# Proteome of uninfected cultured human cells (label-free) (rows 1–276 of 4421)

Whole-cell lysates of cultured human cells were analysed without infection. They serve as the baseline for studying infection by Toxoplasma gondii, an obligate intracellular parasite that replicates inside a membrane-bound vacuole in the host cytoplasm. During infection, host mitochondria gather around that vacuole and remodel their outer membrane.

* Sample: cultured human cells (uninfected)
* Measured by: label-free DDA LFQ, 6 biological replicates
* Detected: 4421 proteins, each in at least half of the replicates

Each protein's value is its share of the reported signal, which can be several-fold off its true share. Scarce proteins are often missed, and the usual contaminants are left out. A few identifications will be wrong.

gene,protein_id,protein,amount (%)
H4C1,P62805,Histone H4,1.7
H2BC4,P62807,Histone H2B type 1-C/E/F/G/I,1.5
ACTG1,P63261,"Actin, cytoplasmic 2",1.4
HSPD1,P10809,"60 kDa heat shock protein, mitochondrial",1.2
ENO1,P06733,Alpha-enolase,1.2
HSPA8,P11142,Heat shock cognate 71 kDa protein,1.1
GAPDH,P04406,Glyceraldehyde-3-phosphate dehydrogenase,0.96
NPM1,P06748,Nucleophosmin,0.94
H1-2,P16403,Histone H1.2,0.93
HSP90AB1,P08238,Heat shock protein HSP 90-beta,0.89
HNRNPA2B1,P22626,Heterogeneous nuclear ribonucleoproteins A2/B1,0.88
H3C15,Q71DI3,Histone H3.2,0.87
HNRNPA1/HNRNPA1L3,P09651,Heterogeneous nuclear ribonucleoprotein A1,0.81
NCL,P19338,Nucleolin,0.8
HSPA1B/HSPA1A,P0DMV9,Heat shock 70 kDa protein 1B,0.8
EEF2,P13639,Elongation factor 2,0.78
ALDOA,P04075,Fructose-bisphosphate aldolase A,0.73
VIM,P08670,Vimentin,0.66
TUBB4B,P68371,Tubulin beta-4B chain,0.65
EEF1A1/EEF1A1P5,P68104,Elongation factor 1-alpha 1,0.63
PKM,P14618,Pyruvate kinase PKM,0.62
HNRNPU,Q00839,Heterogeneous nuclear ribonucleoprotein U,0.54
HNRNPM,P52272,Heterogeneous nuclear ribonucleoprotein M,0.53
HSP90AA1,P07900,Heat shock protein HSP 90-alpha,0.51
PPIA,P62937,Peptidyl-prolyl cis-trans isomerase A,0.5
PARP1,P09874,Poly [ADP-ribose] polymerase 1,0.48
TUBA1B/TUBA4A,P68363,Tubulin alpha-1B chain,0.45
HSPA9,P38646,"Stress-70 protein, mitochondrial",0.45
HNRNPK,P61978,Heterogeneous nuclear ribonucleoprotein K,0.44
CKB,P12277,Creatine kinase B-type,0.42
H2AC18/H2AC20,Q6FI13,Histone H2A type 2-A,0.41
TPI1,P60174,Triosephosphate isomerase,0.4
H2AX,P16104,Histone H2AX,0.39
HNRNPC,P07910,Heterogeneous nuclear ribonucleoproteins C1/C2,0.38
PRDX1,Q06830,Peroxiredoxin-1,0.37
NONO,Q15233,Non-POU domain-containing octamer-binding protein,0.36
RPL4,P36578,Large ribosomal subunit protein uL4,0.36
RPS4X,P62701,"Small ribosomal subunit protein eS4, X isoform",0.34
SFPQ,P23246,"Splicing factor, proline- and glutamine-rich",0.34
NME2,P22392,Nucleoside diphosphate kinase B,0.33
HSPA5,P11021,Endoplasmic reticulum chaperone BiP,0.32
SERBP1,Q8NC51,SERPINE1 mRNA-binding protein 1,0.32
DDX5,P17844,Probable ATP-dependent RNA helicase DDX5,0.32
RPS3A,P61247,Small ribosomal subunit protein eS1,0.31
MDH2,P40926,"Malate dehydrogenase, mitochondrial",0.31
PGK1,P00558,Phosphoglycerate kinase 1,0.3
HSPE1,P61604,"10 kDa heat shock protein, mitochondrial",0.29
RPL7A,P62424,Large ribosomal subunit protein eL8,0.29
CFL1,P23528,Cofilin-1,0.29
RPL6,Q02878,Large ribosomal subunit protein eL6,0.29
KHSRP,Q92945,Far upstream element-binding protein 2,0.28
CCT2,P78371,T-complex protein 1 subunit beta,0.28
MATR3,P43243,Matrin-3,0.28
ATP5F1A,P25705,"ATP synthase F(1) complex subunit alpha, mitochondrial",0.28
RBMX,P38159,"RNA-binding motif protein, X chromosome",0.28
RPS7,P62081,Small ribosomal subunit protein eS7,0.28
HSP90B1,P14625,Endoplasmin,0.27
HNRNPD,Q14103,Heterogeneous nuclear ribonucleoprotein D0,0.27
RPL3,P39023,Large ribosomal subunit protein uL3,0.27
ATP5F1B,P06576,"ATP synthase F(1) complex subunit beta, mitochondrial",0.26
LDHB,P07195,L-lactate dehydrogenase B chain,0.26
HMGB1/HMGB1P1,P09429,High mobility group protein B1,0.26
RPL13,P26373,Large ribosomal subunit protein eL13,0.26
CCT3,P49368,T-complex protein 1 subunit gamma,0.26
MYH9,P35579,Myosin-9,0.25
HNRNPA3,P51991,Heterogeneous nuclear ribonucleoprotein A3,0.25
VCP,P55072,Transitional endoplasmic reticulum ATPase,0.25
RPS18,P62269,Small ribosomal subunit protein uS13,0.25
CCT8,P50990,T-complex protein 1 subunit theta,0.25
LDHA,P00338,L-lactate dehydrogenase A chain,0.24
PABPC1,P11940,Polyadenylate-binding protein 1,0.24
RPS9,P46781,Small ribosomal subunit protein uS4,0.24
EIF3A,Q14152,Eukaryotic translation initiation factor 3 subunit A,0.23
RPS6,P62753,Small ribosomal subunit protein eS6,0.23
EIF4A1,P60842,Eukaryotic initiation factor 4A-I,0.23
RPS11,P62280,Small ribosomal subunit protein uS17,0.23
RPS3,P23396,Small ribosomal subunit protein uS3,0.23
LMNB1,P20700,Lamin-B1,0.23
HNRNPH1,P31943,Heterogeneous nuclear ribonucleoprotein H,0.23
RPL8,P62917,Large ribosomal subunit protein uL2,0.22
HNRNPL,P14866,Heterogeneous nuclear ribonucleoprotein L,0.22
PDIA3,P30101,Protein disulfide-isomerase A3,0.22
DDX21,Q9NR30,Nucleolar RNA helicase 2,0.22
PGAM1,P18669,Phosphoglycerate mutase 1,0.22
RPS8,P62241,Small ribosomal subunit protein eS8,0.22
ILF3,Q12906,Interleukin enhancer-binding factor 3,0.22
STIP1,P31948,Stress-induced-phosphoprotein 1,0.22
RPSA,P08865,Small ribosomal subunit protein uS2,0.22
RPS19,P39019,Small ribosomal subunit protein eS19,0.22
CCT4,P50991,T-complex protein 1 subunit delta,0.21
RPL5,P46777,Large ribosomal subunit protein uL18,0.21
YWHAZ,P63104,14-3-3 protein zeta/delta,0.21
RPL7,P18124,Large ribosomal subunit protein uL30,0.21
PFN1,P07737,Profilin-1,0.21
PA2G4,Q9UQ80,Proliferation-associated protein 2G4,0.21
EIF5A/EIF5AL1,P63241,Eukaryotic translation initiation factor 5A-1,0.21
RPL26,P61254,Large ribosomal subunit protein uL24,0.21
RPL28,P46779,Large ribosomal subunit protein eL28,0.2
SLC25A6,P12236,ADP/ATP translocase 3,0.2
SOD1,P00441,Superoxide dismutase [Cu-Zn],0.2
TUBB,P07437,Tubulin beta chain,0.2
XRCC6,P12956,X-ray repair cross-complementing protein 6,0.2
CCT5,P48643,T-complex protein 1 subunit epsilon,0.2
UBA1,P22314,Ubiquitin-like modifier-activating enzyme 1,0.19
RPL18,Q07020,Large ribosomal subunit protein eL18,0.19
TKT,P29401,Transketolase,0.19
ACTC1/ACTA1/ACTG2/…,P68032,"Actin, alpha cardiac muscle 1",0.19
CCT6A,P40227,T-complex protein 1 subunit zeta,0.19
RAN,P62826,GTP-binding nuclear protein Ran,0.18
TPM3,A0A087WWU8,Tropomyosin 3,0.18
H2BC21,Q16778,Histone H2B type 2-E,0.18
TRIM28,Q13263,Transcription intermediary factor 1-beta,0.18
RPL23A,P62750,Large ribosomal subunit protein uL23,0.18
TCP1,P17987,T-complex protein 1 subunit alpha,0.18
RPLP2,P05387,Large ribosomal subunit protein P2,0.18
RPL11,P62913,Large ribosomal subunit protein uL5,0.18
EEF1G,P26641,Elongation factor 1-gamma,0.18
FASN,P49327,Fatty acid synthase,0.18
CCT7,Q99832,T-complex protein 1 subunit eta,0.17
DPYSL5,Q9BPU6,Dihydropyrimidinase-related protein 5,0.17
RPS10,P46783,Small ribosomal subunit protein eS10,0.17
RPS16,P62249,Small ribosomal subunit protein uS9,0.17
TUFM,P49411,"Elongation factor Tu, mitochondrial",0.17
PTBP1,P26599,Polypyrimidine tract-binding protein 1,0.17
EPRS1,P07814,Bifunctional glutamate/proline--tRNA ligase,0.17
RPS5,P46782,Small ribosomal subunit protein uS7,0.16
RPL21,P46778,Large ribosomal subunit protein eL21,0.16
TPR,P12270,Nucleoprotein TPR,0.16
RPL15,P61313,Large ribosomal subunit protein eL15,0.16
ACLY,P53396,ATP-citrate synthase,0.16
DHX9,Q08211,ATP-dependent RNA helicase A,0.16
MTHFD1,P11586,"C-1-tetrahydrofolate synthase, cytoplasmic",0.16
DDX39B,Q13838,Spliceosome RNA helicase DDX39B,0.16
YBX1,P67809,Y-box-binding protein 1,0.16
RPL10,P27635,Large ribosomal subunit protein uL16,0.16
RPS13,P62277,Small ribosomal subunit protein uS15,0.15
PHGDH,O43175,D-3-phosphoglycerate dehydrogenase,0.15
SSB,P05455,Lupus La protein,0.15
SYNCRIP,O60506,Heterogeneous nuclear ribonucleoprotein Q,0.15
SND1,Q7KZF4,Staphylococcal nuclease domain-containing protein 1,0.15
RPS23,P62266,Small ribosomal subunit protein uS12,0.15
YWHAE,P62258,14-3-3 protein epsilon,0.15
RPL17,P18621,Large ribosomal subunit protein uL22,0.15
PHB2,Q99623,Prohibitin-2,0.15
PTMA,P06454,Prothymosin alpha,0.15
RPS2,P15880,Small ribosomal subunit protein uS5,0.15
SRSF3,P84103,Serine/arginine-rich splicing factor 3,0.15
HNRNPAB,D6R9P3,Heterogeneous nuclear ribonucleoprotein A/B,0.15
HSPA4,P34932,Heat shock 70 kDa protein 4,0.15
RPS25,P62851,Small ribosomal subunit protein eS25,0.14
IGF2BP1,Q9NZI8,Insulin-like growth factor 2 mRNA-binding protein 1,0.14
DDX3X,O00571,ATP-dependent RNA helicase DDX3X,0.14
RPL13A,P40429,Large ribosomal subunit protein uL13,0.14
RBM3,P98179,RNA-binding protein 3,0.14
SET,Q01105,Protein SET,0.14
SSBP1,Q04837,"Single-stranded DNA-binding protein, mitochondrial",0.13
P4HB,P07237,Protein disulfide-isomerase,0.13
RANBP1,P43487,Ran-specific GTPase-activating protein,0.13
RPL32,P62910,Large ribosomal subunit protein eL32,0.13
RPL22,P35268,Large ribosomal subunit protein eL22,0.13
RPS14,P62263,Small ribosomal subunit protein uS11,0.13
RPL27,P61353,Large ribosomal subunit protein eL27,0.13
VDAC1,P21796,Non-selective voltage-gated ion channel VDAC1,0.13
RPL18A,Q02543,Large ribosomal subunit protein eL20,0.13
PDIA4,P13667,Protein disulfide-isomerase A4,0.13
RPL14,P50914,Large ribosomal subunit protein eL14,0.13
RPL30,P62888,Large ribosomal subunit protein eL30,0.13
PLS3,P13797,Plastin-3,0.13
GPI,P06744,Glucose-6-phosphate isomerase,0.13
PAICS,P22234,Bifunctional phosphoribosylaminoimidazole carboxylase/phosphoribosylaminoimidazole succinocarboxamide synthetase,0.13
XRCC5,P13010,X-ray repair cross-complementing protein 5,0.12
RPL35A,P18077,Large ribosomal subunit protein eL33,0.12
YARS1,P54577,"Tyrosine--tRNA ligase, cytoplasmic",0.12
RPL10A,P62906,Large ribosomal subunit protein uL1,0.12
ACTN4,O43707,Alpha-actinin-4,0.12
RPL27A,P46776,Large ribosomal subunit protein uL15,0.12
CANX,P27824,Calnexin,0.12
RPS20,P60866,Small ribosomal subunit protein uS10,0.12
FLNA,P21333,Filamin-A,0.12
RPS17,P08708,Small ribosomal subunit protein eS17,0.12
PHB1,P35232,Prohibitin 1,0.12
PCBP1,Q15365,Poly(rC)-binding protein 1,0.12
RPL19,P84098,Large ribosomal subunit protein eL19,0.12
NOLC1,Q14978,Nucleolar and coiled-body phosphoprotein 1,0.12
RPL34,P49207,Large ribosomal subunit protein eL34,0.12
RPL23,P62829,Large ribosomal subunit protein uL14,0.12
PRDX2,P32119,Peroxiredoxin-2,0.11
RPL12,P30050,Large ribosomal subunit protein uL11,0.11
LRPPRC,P42704,"Leucine-rich PPR motif-containing protein, mitochondrial",0.11
CLTC,Q00610,Clathrin heavy chain 1,0.11
GART,P22102,Trifunctional purine biosynthetic protein adenosine-3,0.11
SRSF1,Q07955,Serine/arginine-rich splicing factor 1,0.11
CSE1L,P55060,Exportin-2,0.11
EEF1D,E9PRY8,Elongation factor 1-delta,0.11
RSL1D1,O76021,Ribosomal L1 domain-containing protein 1,0.11
KPNB1,Q14974,Importin subunit beta-1,0.11
FKBP4,Q02790,Peptidyl-prolyl cis-trans isomerase FKBP4,0.11
KHDRBS1,Q07666,"KH domain-containing, RNA-binding, signal transduction-associated protein 1",0.11
DDX17,Q92841,Probable ATP-dependent RNA helicase DDX17,0.11
MIF,P14174,Macrophage migration inhibitory factor,0.11
IMPDH2,P12268,Inosine-5'-monophosphate dehydrogenase 2,0.1
RPL24,P83731,Large ribosomal subunit protein eL24,0.1
RPL31,P62899,Large ribosomal subunit protein eL31,0.1
RPL9,P32969,Large ribosomal subunit protein uL6,0.1
RPS12,P25398,Small ribosomal subunit protein eS12,0.1
RPLP0,P05388,Large ribosomal subunit protein uL10,0.1
PPA1,Q15181,Inorganic pyrophosphatase,0.1
RPL35,P42766,Large ribosomal subunit protein uL29,0.1
EEF1B2,P24534,Elongation factor 1-beta,0.1
SUPT16H,Q9Y5B9,FACT complex subunit SPT16,0.1
RUVBL1,Q9Y265,RuvB-like 1,0.1
EIF4G1,E9PGM1,Eukaryotic translation initiation factor 4 gamma 1,0.1
H2AZ2/H2AZ1,Q71UI9,Histone H2A.V,0.1
PEBP1,P30086,Phosphatidylethanolamine-binding protein 1,0.099
MDH1,P40925,"Malate dehydrogenase, cytoplasmic",0.099
RACK1,P63244,Small ribosomal subunit protein RACK1,0.099
IMMT,Q16891,MICOS complex subunit MIC60,0.099
TAGLN2,P37802,Transgelin-2,0.098
PRDX6,P30041,Peroxiredoxin-6,0.098
ST13/ST13P5,P50502,Hsc70-interacting protein,0.098
SF3B2,Q13435,Splicing factor 3B subunit 2,0.098
RPL29,P47914,Large ribosomal subunit protein eL29,0.097
SNRNP70,P08621,U1 small nuclear ribonucleoprotein 70 kDa,0.097
CALR,P27797,Calreticulin,0.097
HNRNPA0,Q13151,Heterogeneous nuclear ribonucleoprotein A0,0.096
GANAB,Q14697,Neutral alpha-glucosidase AB,0.096
PARK7,Q99497,Parkinson disease protein 7,0.096
RPS27A,P62979,Ubiquitin-ribosomal protein eS31 fusion protein,0.095
NASP,P49321,Nuclear autoantigenic sperm protein,0.095
HNRNPDL,O14979,Heterogeneous nuclear ribonucleoprotein D-like,0.095
RUVBL2,Q9Y230,RuvB-like 2,0.094
HNRNPR,O43390,Heterogeneous nuclear ribonucleoprotein R,0.094
ATIC,P31939,Bifunctional purine biosynthesis protein ATIC,0.094
G3BP1,Q13283,Ras GTPase-activating protein-binding protein 1,0.094
PDIA6,Q15084,Protein disulfide-isomerase A6,0.093
HDLBP,Q00341,Vigilin,0.093
AHCY,P23526,Adenosylhomocysteinase,0.093
ATP1A1,P05023,Sodium/potassium-transporting ATPase subunit alpha-1,0.092
FBL,P22087,rRNA 2'-O-methyltransferase fibrillarin,0.091
HSPA6,P17066,Heat shock 70 kDa protein 6,0.091
SRSF2,Q01130,Serine/arginine-rich splicing factor 2,0.09
RBBP4,Q09028,Histone-binding protein RBBP4,0.09
MYH10,P35580,Myosin-10,0.09
ALDH18A1,P54886,Delta-1-pyrroline-5-carboxylate synthase,0.09
CSDE1,O75534,Cold shock domain-containing protein E1,0.089
HMGB2,P26583,High mobility group protein B2,0.087
NAP1L1,P55209,Nucleosome assembly protein 1-like 1,0.087
BCLAF1,Q9NYF8,Bcl-2-associated transcription factor 1,0.087
TBCA,O75347,Tubulin-specific chaperone A,0.087
FUBP1,Q96AE4,Far upstream element-binding protein 1,0.086
AIFM1,O95831,"Apoptosis-inducing factor 1, mitochondrial",0.086
AK2,P54819,"Adenylate kinase 2, mitochondrial",0.086
RTCB,Q9Y3I0,RNA-splicing ligase RtcB homolog,0.086
GSTP1,P09211,Glutathione S-transferase P,0.085
MKI67,P46013,Proliferation marker protein Ki-67,0.085
SRRM2,Q9UQ35,Serine/arginine repetitive matrix protein 2,0.085
RCC1,P18754,Regulator of chromosome condensation,0.084
SF3B1,O75533,Splicing factor 3B subunit 1,0.084
TLN1,Q9Y490,Talin-1,0.084
DLD,P09622,"Dihydrolipoyl dehydrogenase, mitochondrial",0.083
STMN1,P16949,Stathmin,0.082
CACYBP,Q9HB71,Calcyclin-binding protein,0.081
RPS28,P62857,Small ribosomal subunit protein eS28,0.081
THRAP3,Q9Y2W1,Thyroid hormone receptor-associated protein 3,0.081
RPS15A,P62244,Small ribosomal subunit protein uS8,0.08
BTF3,P20290,Transcription factor BTF3,0.08
MSN,P26038,Moesin,0.079
IRS4,O14654,Insulin receptor substrate 4,0.079
PRKDC,P78527,DNA-dependent protein kinase catalytic subunit,0.079
ATP5PO,P48047,"ATP synthase peripheral stalk subunit OSCP, mitochondrial",0.079
PRKCSH,P14314,Glucosidase 2 subunit beta,0.078
HSPH1,Q92598,Heat shock protein 105 kDa,0.078
RBM14,Q96PK6,RNA-binding protein 14,0.078
CFL2,Q9Y281,Cofilin-2,0.078
LUC7L2,A0A0A6YYJ8,Luc7-like protein,0.078
SMC1A,Q14683,Structural maintenance of chromosomes protein 1A,0.077

Histones, cytoplasmic actin, glycolytic enzymes such as ENO1, GAPDH and ALDOA, and the HSP70 and HSP90 chaperones lead the list, as expected for a proliferating cultured line. Creatine kinase B and vimentin also rank high.